**PF3D7_0204500, Aspartate aminotransferase in Plasmodium falciparum**

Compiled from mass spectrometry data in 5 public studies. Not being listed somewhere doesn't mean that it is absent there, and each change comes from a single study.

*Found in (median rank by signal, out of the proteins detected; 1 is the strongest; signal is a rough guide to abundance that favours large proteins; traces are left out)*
  cultured cells (Plasmodium falciparum with Homo sapiens) — rank 460 of 2600 (1 study)
  asexual blood stage (Plasmodium falciparum with Homo sapiens) — rank 1100 of 5900 (1 study)
  cultured cells — rank 1000 of 3800 (2 studies, 750 to 1300)
  stage V gametocytes — rank 970 of 2300 (1 study)
  gametocytes — rank 2800 of 4300 (1 study)